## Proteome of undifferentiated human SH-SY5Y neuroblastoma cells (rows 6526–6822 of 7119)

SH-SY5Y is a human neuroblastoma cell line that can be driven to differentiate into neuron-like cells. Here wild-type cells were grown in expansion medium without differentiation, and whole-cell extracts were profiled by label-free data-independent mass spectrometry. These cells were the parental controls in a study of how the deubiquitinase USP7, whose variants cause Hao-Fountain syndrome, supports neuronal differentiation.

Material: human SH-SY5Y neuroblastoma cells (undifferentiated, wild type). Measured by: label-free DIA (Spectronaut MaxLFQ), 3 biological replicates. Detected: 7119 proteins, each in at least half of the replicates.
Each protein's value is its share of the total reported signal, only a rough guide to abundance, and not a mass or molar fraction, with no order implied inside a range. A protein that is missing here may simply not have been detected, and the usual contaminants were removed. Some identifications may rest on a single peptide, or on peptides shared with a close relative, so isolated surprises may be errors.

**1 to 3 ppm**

| Gene name | Accession | Protein |
| --- | --- | --- |
| ABCA3 | Q99758 | Phospholipid-transporting ATPase ABCA3 |
| ACOT8 | O14734 | Acyl-coenzyme A thioesterase 8 |
| ACP3 | P15309 | Prostatic acid phosphatase |
| ACP6 | Q9NPH0 | Lysophosphatidic acid phosphatase type 6 |
| ACYP2 | P14621 | Acylphosphatase-2 |
| ADAM9 | Q13443 | Disintegrin and metalloproteinase domain-containing protein 9 |
| ANKRD29 | Q8N6D5 | Ankyrin repeat domain-containing protein 29 |
| ANKRD49 | Q8WVL7 | Ankyrin repeat domain-containing protein 49 |
| AP3S2 | P59780 | AP-3 complex subunit sigma-2 |
| AP5Z1 | O43299 | AP-5 complex subunit zeta-1 |
| ARAF | P10398 | Serine/threonine-protein kinase A-Raf |
| ARHGAP21 | Q5T5U3 | Rho GTPase-activating protein 21 |
| ARSK | Q6UWY0 | Arylsulfatase K |
| ASTN2 | O75129 | Astrotactin-2 |
| ATF2 | P15336 | Cyclic AMP-dependent transcription factor ATF-2 |
| ATF7 | P17544 | Cyclic AMP-dependent transcription factor ATF-7 |
| ATG9A | Q7Z3C6 | Autophagy-related protein 9A |
| ATP7B | P35670 | Copper-transporting ATPase 2 |
| ATRN | O75882 | Attractin |
| B4GALT3 | O60512 | Beta-1,4-galactosyltransferase 3 |
| BAIAP2L1 | Q9UHR4 | BAR/IMD domain-containing adapter protein 2-like 1 |
| BBS1 | Q8NFJ9 | BBSome complex member BBS1 |
| BCL2 | P10415 | Apoptosis regulator Bcl-2 |
| BIN3 | Q9NQY0 | Bridging integrator 3 |
| BIRC5 | O15392 | Baculoviral IAP repeat-containing protein 5 |
| BLTP3A | Q6BDS2 | Bridge-like lipid transfer protein family member 3A |
| C1orf21 | Q9H246 | Uncharacterized protein C1orf21 |
| C7orf25 | Q9BPX7 | UPF0415 protein C7orf25 |
| CALCOCO2 | Q13137 | Calcium-binding and coiled-coil domain-containing protein 2 |
| CAMK1D | Q8IU85 | Calcium/calmodulin-dependent protein kinase type 1D |
| CARD9 | Q9H257 | Caspase recruitment domain-containing protein 9 |
| CCDC127 | Q96BQ5 | Coiled-coil domain-containing protein 127 |
| CCDC32 | Q9BV29 | Coiled-coil domain-containing protein 32 |
| CCNDBP1 | O95273 | Cyclin-D1-binding protein 1 |
| CCP110 | O43303 | Centriolar coiled-coil protein of 110 kDa |
| CDC7 | O00311 | Cell division cycle 7-related protein kinase |
| CDK11A | Q9UQ88 | Cyclin-dependent kinase 11A |
| CELF4 | Q9BZC1 | CUGBP Elav-like family member 4 |
| CENPI | Q92674 | Centromere protein I |
| CEP350 | Q5VT06 | Centrosome-associated protein 350 |
| CEP83 | Q9Y592 | Centrosomal protein of 83 kDa |
| CFAP97 | Q9P2B7 | Cilia- and flagella-associated protein 97 |
| CHD9 | Q3L8U1 | Chromodomain-helicase-DNA-binding protein 9 |
| CIR1 | Q86X95 | Corepressor interacting with RBPJ 1 |
| CLUAP1 | Q96AJ1 | Clusterin-associated protein 1 |
| CMTM4 | Q8IZR5 | CKLF-like MARVEL transmembrane domain-containing protein 4 |
| CNEP1R1 | Q8N9A8 | Nuclear envelope phosphatase-regulatory subunit 1 |
| CNST | Q6PJW8 | Consortin |
| CSTPP1 | Q9H6J7 | Centriolar satellite-associated tubulin polyglutamylase complex regulator 1 |
| DACT3 | Q96B18 | Dapper homolog 3 |
| DALRD3 | Q5D0E6 | DALR anticodon-binding domain-containing protein 3 |
| DCBLD2 | Q96PD2 | Discoidin, CUB and LCCL domain-containing protein 2 |
| DHRS13 | Q6UX07 | Dehydrogenase/reductase SDR family member 13 |
| DNAAF2 | Q9NVR5 | Protein kintoun |
| DOT1L | Q8TEK3 | Histone-lysine N-methyltransferase, H3 lysine-79 specific |
| DPP8 | Q6V1X1 | Dipeptidyl peptidase 8 |
| EDRF1 | Q3B7T1 | Erythroid differentiation-related factor 1 |
| EFCAB13 | K7ELL9 | Isoform of Q8IY85, EF-hand calcium-binding domain-containing protein 13 |
| EIF2AK3 | Q9NZJ5 | Eukaryotic translation initiation factor 2-alpha kinase 3 |
| ELOVL1 | Q9BW60 | Very long chain fatty acid elongase 1 |
| EPC2 | Q52LR7 | Enhancer of polycomb homolog 2 |
| ERCC8 | Q13216 | DNA excision repair protein ERCC-8 |
| FAM161A | Q3B820 | Protein FAM161A |
| FAM193A | A0A1B0GVL4 | Isoform of P78312, Protein FAM193A |
| FAM210A | Q96ND0 | Protein FAM210A |
| FANCG | O15287 | Fanconi anemia group G protein |
| FBXO45 | P0C2W1 | F-box/SPRY domain-containing protein 1 |
| FBXO9 | Q9UK97 | F-box only protein 9 |
| FER | P16591 | Tyrosine-protein kinase Fer |
| FIG4 | Q92562 | Polyphosphoinositide phosphatase |
| FNDC3B | Q53EP0 | Fibronectin type III domain-containing protein 3B |
| FOXP4 | Q8IVH2 | Forkhead box protein P4 |
| FSTL1 | Q12841 | Follistatin-related protein 1 |
| GAN | Q9H2C0 | Gigaxonin |
| GANC | Q8TET4 | Neutral alpha-glucosidase C |
| GCSH | P23434 | Glycine cleavage system H protein, mitochondrial |
| GDE1 | Q9NZC3 | Glycerophosphodiester phosphodiesterase 1 |
| GDPD1 | Q8N9F7 | Lysophospholipase D GDPD1 |
| GDPGP1 | Q6ZNW5 | GDP-D-glucose phosphorylase 1 |
| GEN1 | Q17RS7 | Flap endonuclease GEN homolog 1 |
| GNB2 | P62879 | Guanine nucleotide-binding protein G(I)/G(S)/G(T) subunit beta-2 |
| GPATCH11 | Q8N954 | G patch domain-containing protein 11 |
| GPS2 | Q13227 | G protein pathway suppressor 2 |
| GRAMD4 | Q6IC98 | GRAM domain-containing protein 4 |
| GRN | P28799 | Progranulin |
| GSTM4 | Q03013 | Glutathione S-transferase Mu 4 |
| HAUS7 | Q99871 | HAUS augmin-like complex subunit 7 |
| HDDC3 | Q8N4P3 | Guanosine-3',5'-bis(diphosphate) 3'-pyrophosphohydrolase MESH1 |
| HERPUD1 | Q15011 | Homocysteine-responsive endoplasmic reticulum-resident ubiquitin-like domain member 1 protein |
| IFT172 | Q9UG01 | Intraflagellar transport protein 172 homolog |
| IFT20 | Q8IY31 | Intraflagellar transport protein 20 homolog |
| IFT43 | Q96FT9 | Intraflagellar transport protein 43 homolog |
| IGSF9B | Q9UPX0 | Protein turtle homolog B |
| ING3 | Q9NXR8 | Inhibitor of growth protein 3 |
| ING5 | Q8WYH8 | Inhibitor of growth protein 5 |
| INO80 | Q9ULG1 | Chromatin-remodeling ATPase INO80 |
| ISLR2 | Q6UXK2 | Immunoglobulin superfamily containing leucine-rich repeat protein 2 |
| ITPKA | P23677 | Inositol-trisphosphate 3-kinase A |
| ITPRIP | Q8IWB1 | Inositol 1,4,5-trisphosphate receptor-interacting protein |
| KAT5 | Q92993 | Histone acetyltransferase KAT5 |
| KCTD17 | Q8N5Z5 | BTB/POZ domain-containing protein KCTD17 |
| KCTD7 | Q96MP8 | BTB/POZ domain-containing protein KCTD7 |
| KCTD9 | Q7L273 | BTB/POZ domain-containing protein KCTD9 |
| KIAA1671 | Q9BY89 | Uncharacterized protein KIAA1671 |
| KLF13 | Q9Y2Y9 | Krueppel-like factor 13 |
| KLHL7 | Q8IXQ5 | Kelch-like protein 7 |
| LATS1 | O95835 | Serine/threonine-protein kinase LATS1 |
| LIN37 | Q96GY3 | Protein lin-37 homolog |
| LRP4 | O75096 | Low-density lipoprotein receptor-related protein 4 |
| LRP6 | O75581 | Low-density lipoprotein receptor-related protein 6 |
| LRRC14 | Q15048 | Leucine-rich repeat-containing protein 14 |
| LTO1 | Q8WV07 | Protein LTO1 homolog |
| MAN2B2 | Q9Y2E5 | Epididymis-specific alpha-mannosidase |
| MANEAL | Q5VSG8 | Glycoprotein endo-alpha-1,2-mannosidase-like protein |
| MAP9 | Q49MG5 | Microtubule-associated protein 9 |
| MAST1 | Q9Y2H9 | Microtubule-associated serine/threonine-protein kinase 1 |
| MCUB | Q9NWR8 | Calcium uniporter regulatory subunit MCUb, mitochondrial |
| MERTK | Q12866 | Tyrosine-protein kinase Mer |
| METTL18 | O95568 | Histidine protein methyltransferase 1 homolog |
| MIB1 | Q86YT6 | E3 ubiquitin-protein ligase MIB1 |
| MINK1 | Q8N4C8 | Misshapen-like kinase 1 |
| MLYCD | O95822 | Malonyl-CoA decarboxylase, mitochondrial |
| MMS22L | Q6ZRQ5 | Protein MMS22-like |
| MPV17L2 | Q567V2 | Mpv17-like protein 2 |
| MSL3 | A0A3B3IRI6 | Isoform of Q8N5Y2, Male-specific lethal 3 homolog |
| MTFR1 | Q15390 | Mitochondrial fission regulator 1 |
| MTMR12 | Q9C0I1 | Myotubularin-related protein 12 |
| MYO1E | Q12965 | Unconventional myosin-Ie |
| MYT1 | Q01538 | Myelin transcription factor 1 |
| NAV1 | A0A8I5KSE4 | Isoform of Q8NEY1, Neuron navigator 1 |
| NCOA1 | Q15788 | Nuclear receptor coactivator 1 |
| NKIRAS1 | Q9NYS0 | NF-kappa-B inhibitor-interacting Ras-like protein 1 |
| NR3C1 | P04150 | Glucocorticoid receptor |
| NYNRIN | Q9P2P1 | Protein NYNRIN |
| ORMDL3 | Q8N138 | ORM1-like protein 3 |
| OSBPL3 | Q9H4L5 | Oxysterol-binding protein-related protein 3 |
| PABIR1 | Q96E09 | PPP2R1A-PPP2R2A-interacting phosphatase regulator 1 |
| PAFAH2 | Q99487 | Platelet-activating factor acetylhydrolase 2, cytoplasmic |
| PANK1 | Q8TE04 | Pantothenate kinase 1 |
| PARD6G | Q9BYG4 | Partitioning defective 6 homolog gamma |
| PDK2 | Q15119 | [Pyruvate dehydrogenase (acetyl-transferring)] kinase isozyme 2, mitochondrial |
| PIGN | A0A1W2PNH8 | Isoform of O95427, GPI ethanolamine phosphate transferase 1 |
| PIMREG | Q9BSJ6 | Protein PIMREG |
| PJA2 | O43164 | E3 ubiquitin-protein ligase Praja-2 |
| PLD2 | O14939 | Phospholipase D2 |
| PLEKHA2 | Q9HB19 | Pleckstrin homology domain-containing family A member 2 |
| PLEKHG4 | Q58EX7 | Puratrophin-1 |
| PLEKHG4B | Q96PX9 | Pleckstrin homology domain-containing family G member 4B |
| PLEKHH3 | Q7Z736 | Pleckstrin homology domain-containing family H member 3 |
| PLEKHO1 | Q53GL0 | Pleckstrin homology domain-containing family O member 1 |
| PNMA8A | Q86V59 | Paraneoplastic antigen-like protein 8A |
| PNPLA4 | P41247 | Patatin-like phospholipase domain-containing protein 4 |
| POLI | Q9UNA4 | DNA polymerase iota |
| POLR3H | Q9Y535 | DNA-directed RNA polymerase III subunit RPC8 |
| POMT1 | Q9Y6A1 | Protein O-mannosyl-transferase 1 |
| PPP1R16A | Q96I34 | Protein phosphatase 1 regulatory subunit 16A |
| PPP2R5A | Q15172 | Serine/threonine-protein phosphatase 2A 56 kDa regulatory subunit alpha isoform |
| PPP3CC | P48454 | Serine/threonine-protein phosphatase 2B catalytic subunit gamma isoform |
| PRMT7 | A0A6Q8PFP4 | Isoform of Q9NVM4, Protein arginine N-methyltransferase |
| PTOV1 | Q86YD1 | Prostate tumor-overexpressed gene 1 protein |
| R3HCC1L | Q7Z5L2 | Coiled-coil domain-containing protein R3HCC1L |
| RAB24 | Q969Q5 | Ras-related protein Rab-24 |
| RAB27B | O00194 | Ras-related protein Rab-27B |
| RABL2A/RABL2B | Q9UBK7 | Rab-like protein 2A |
| RASSF2 | P50749 | Ras association domain-containing protein 2 |
| RB1CC1 | Q8TDY2 | RB1-inducible coiled-coil protein 1 |
| RIC1 | Q4ADV7 | Guanine nucleotide exchange factor subunit RIC1 |
| RICTOR | Q6R327 | Rapamycin-insensitive companion of mTOR |
| RNF115 | Q9Y4L5 | E3 ubiquitin-protein ligase RNF115 |
| RNF187 | Q5TA31 | E3 ubiquitin-protein ligase RNF187 |
| RPIA | P49247 | Ribose-5-phosphate isomerase |
| RPP40 | O75818 | Ribonuclease P protein subunit p40 |
| RPUSD3 | Q6P087 | Mitochondrial mRNA pseudouridine synthase RPUSD3 |
| RUFY2 | Q8WXA3 | RUN and FYVE domain-containing protein 2 |
| RWDD2B | P57060 | RWD domain-containing protein 2B |
| SCG3 | Q8WXD2 | Secretogranin-3 |
| SDHAF2 | Q9NX18 | Succinate dehydrogenase assembly factor 2, mitochondrial |
| SELENOO | Q9BVL4 | Protein adenylyltransferase SelO, mitochondrial |
| SLC12A4 | Q9UP95 | Solute carrier family 12 member 4 |
| SLC20A2 | Q08357 | Sodium-dependent phosphate transporter 2 |
| SLC25A32 | Q9H2D1 | Solute carrier family 25 member 32 |
| SLC2A6 | Q9UGQ3 | Solute carrier family 2, facilitated glucose transporter member 6 |
| SLC30A5 | Q8TAD4 | Proton-coupled zinc antiporter SLC30A5 |
| SLC39A1 | Q9NY26 | Zinc transporter ZIP1 |
| SLC39A9 | Q9NUM3 | Zinc transporter ZIP9 |
| SMIM12 | Q96EX1 | Small integral membrane protein 12 |
| SMOC1 | Q9H4F8 | SPARC-related modular calcium-binding protein 1 |
| SNAPC1 | Q16533 | snRNA-activating protein complex subunit 1 |
| SORBS1 | Q9BX66 | Sorbin and SH3 domain-containing protein 1 |
| SPAG1 | Q07617 | Sperm-associated antigen 1 |
| SPATS2L | Q9NUQ6 | SPATS2-like protein |
| SS18L2 | Q9UHA2 | SS18-like protein 2 |
| STAMBPL1 | Q96FJ0 | AMSH-like protease |
| SULT1C4 | O75897 | Sulfotransferase 1C4 |
| SUPT3H | O75486 | Transcription initiation protein SPT3 homolog |
| SURF2 | Q15527 | Surfeit locus protein 2 |
| TBC1D7 | Q9P0N9 | TBC1 domain family member 7 |
| TCTN3 | Q6NUS6 | Tectonic-3 |
| TEFM | Q96QE5 | Transcription elongation factor, mitochondrial |
| TENT2 | Q6PIY7 | Poly(A) RNA polymerase GLD2 |
| THAP12 | O43422 | 52 kDa repressor of the inhibitor of the protein kinase |
| THBS3 | P49746 | Thrombospondin-3 |
| TIMM10B | Q9Y5J6 | Mitochondrial import inner membrane translocase subunit Tim10 B |
| TNFAIP8 | O95379 | Tumor necrosis factor alpha-induced protein 8 |
| TNIP1 | Q15025 | TNFAIP3-interacting protein 1 |
| TNKS | O95271 | Poly [ADP-ribose] polymerase tankyrase-1 |
| TNRC6B | Q9UPQ9 | Trinucleotide repeat-containing gene 6B protein |
| TRIM5 | Q9C035 | Tripartite motif-containing protein 5 |
| TRPS1 | Q9UHF7 | Zinc finger transcription factor Trps1 |
| TSPAN15 | O95858 | Tetraspanin-15 |
| TSPAN6 | O43657 | Tetraspanin-6 |
| TSPAN9 | O75954 | Tetraspanin-9 |
| TTC33 | Q6PID6 | Tetratricopeptide repeat protein 33 |
| UIMC1 | Q96RL1 | BRCA1-A complex subunit RAP80 |
| USP33 | Q8TEY7 | Ubiquitin carboxyl-terminal hydrolase 33 |
| UXS1 | Q8NBZ7 | UDP-glucuronic acid decarboxylase 1 |
| WDR41 | Q9HAD4 | WD repeat-containing protein 41 |
| YOD1 | Q5VVQ6 | Ubiquitin thioesterase OTU1 |
| ZER1 | Q7Z7L7 | Protein zer-1 homolog |
| ZFAND6 | Q6FIF0 | AN1-type zinc finger protein 6 |
| ZFC3H1 | O60293 | Zinc finger C3H1 domain-containing protein |
| ZNF446 | Q9NWS9 | Zinc finger protein 446 |
| ZNF511 | Q8NB15 | Zinc finger protein 511 |
| ZNF655 | Q8N720 | Zinc finger protein 655 |

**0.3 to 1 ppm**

| Symbol | Accession | Protein |
| --- | --- | --- |
| ABRAXAS1 | Q6UWZ7 | BRCA1-A complex subunit Abraxas 1 |
| ACAD11 | Q709F0 | Acyl-CoA dehydrogenase family member 11 |
| ALDH3B2 | P48448 | Aldehyde dehydrogenase family 3 member B2 |
| ALK | Q9UM73 | ALK tyrosine kinase receptor |
| ANKIB1 | Q9P2G1 | Ankyrin repeat and IBR domain-containing protein 1 |
| AP4B1 | Q9Y6B7 | AP-4 complex subunit beta-1 |
| APBB2 | Q92870 | Amyloid beta precursor protein binding family B member 2 |
| ARHGAP32 | A7KAX9 | Rho GTPase-activating protein 32 |
| CABIN1 | Q9Y6J0 | Calcineurin-binding protein cabin-1 |
| CCDC126 | Q96EE4 | Coiled-coil domain-containing protein 126 |
| CCDC88C | Q9P219 | Protein Daple |
| CDCA2 | Q69YH5 | Cell division cycle-associated protein 2 |
| CENPE | Q02224 | Centromere-associated protein E |
| COL18A1 | P39060 | Collagen alpha-1(XVIII) chain |
| DCAF6 | Q58WW2 | DDB1- and CUL4-associated factor 6 |
| ELP4 | Q96EB1 | Elongator complex protein 4 |
| EPPK1 | P58107 | Epiplakin |
| ETFRF1 | Q6IPR1 | Electron transfer flavoprotein regulatory factor 1 |
| FBXO21 | O94952 | F-box only protein 21 |
| FCHSD1 | Q86WN1 | F-BAR and double SH3 domains protein 1 |
| GMCL1 | Q96IK5 | Germ cell-less protein-like 1 |
| GRK6 | P43250 | G protein-coupled receptor kinase 6 |
| GTF3C6 | Q969F1 | General transcription factor 3C polypeptide 6 |
| HDAC7 | Q8WUI4 | Histone deacetylase 7 |
| HERC1 | Q15751 | Probable E3 ubiquitin-protein ligase HERC1 |
| HSPBAP1 | Q96EW2 | HSPB1-associated protein 1 |
| ING4 | Q9UNL4 | Inhibitor of growth protein 4 |
| KAT6A | Q92794 | Histone acetyltransferase KAT6A |
| KDELR1/KDELR2 | P24390 | ER lumen protein-retaining receptor 1 |
| LIN7B | Q9HAP6 | Protein lin-7 homolog B |
| MAP3K20 | Q9NYL2 | Mitogen-activated protein kinase kinase kinase 20 |
| MFSD3 | Q96ES6 | Major facilitator superfamily domain-containing protein 3 |
| MGAT4B | Q9UQ53 | Alpha-1,3-mannosyl-glycoprotein 4-beta-N-acetylglucosaminyltransferase B |
| MPP1 | Q00013 | 55 kDa erythrocyte membrane protein |
| MTM1 | Q13496 | Myotubularin |
| MTRR | Q9UBK8 | Methionine synthase reductase |
| MYO1D | O94832 | Unconventional myosin-Id |
| NCKAP5L | Q9HCH0 | Nck-associated protein 5-like |
| NEGR1 | Q7Z3B1 | Neuronal growth regulator 1 |
| NHEJ1 | Q9H9Q4 | Non-homologous end-joining factor 1 |
| NHSL3 | Q9P206 | NHS-like protein 3 |
| NLGN1 | Q8N2Q7 | Neuroligin-1 |
| NRBP2 | Q9NSY0 | Nuclear receptor-binding protein 2 |
| PABIR2 | Q7Z309 | PABIR family member 2 |
| PACS2 | Q86VP3 | Phosphofurin acidic cluster sorting protein 2 |
| PALM2AKAP2 | Q9Y2D5 | PALM2-AKAP2 fusion protein |
| PAN3 | Q58A45 | PAN2-PAN3 deadenylation complex subunit PAN3 |
| PASK | Q96RG2 | PAS domain-containing serine/threonine-protein kinase |
| PHLDA1 | Q8WV24 | Pleckstrin homology-like domain family A member 1 |
| PLEKHA8P1/PLEKHA8 | O95397 | Putative protein PLEKHA9 |
| PPP1R1B | Q9UD71 | Protein phosphatase 1 regulatory subunit 1B |
| PRDM2 | Q13029 | PR domain zinc finger protein 2 |
| PUSL1 | Q8N0Z8 | tRNA pseudouridine synthase-like 1 |
| RHBDD2 | Q6NTF9 | Rhomboid domain-containing protein 2 |
| SEPHS2 | Q99611 | Selenide, water dikinase 2 |
| SH3KBP1 | Q96B97 | SH3 domain-containing kinase-binding protein 1 |
| SLC67A1 | Q96BI1 | Solute carrier family 67 member A1 |
| SMIM8 | Q96KF7 | Small integral membrane protein 8 |
| SMYD2 | Q9NRG4 | N-lysine methyltransferase SMYD2 |
| SNX33 | Q8WV41 | Sorting nexin-33 |
| SP110 | Q9HB58 | Sp110 nuclear body protein |
| SYN1 | P17600 | Synapsin-1 |
| TAMM41 | Q96BW9 | Phosphatidate cytidylyltransferase, mitochondrial |
| TLK1 | Q9UKI8 | Serine/threonine-protein kinase tousled-like 1 |
| TMEM104 | Q8NE00 | Transmembrane protein 104 |
| TRAPPC13 | A5PLN9 | Trafficking protein particle complex subunit 13 |
| TRAPPC6A | O75865 | Trafficking protein particle complex subunit 6A |
| TYW1 | Q9NV66 | S-adenosyl-L-methionine-dependent tRNA 4-demethylwyosine synthase TYW1 |
| WDR76 | Q9H967 | WD repeat-containing protein 76 |
| WNK2 | Q9Y3S1 | Serine/threonine-protein kinase WNK2 |
| ZBTB43 | O43298 | Zinc finger and BTB domain-containing protein 43 |
| ZNF740 | Q8NDX6 | Zinc finger protein 740 |
| ZSWIM9 | Q86XI8 | Uncharacterized protein ZSWIM9 |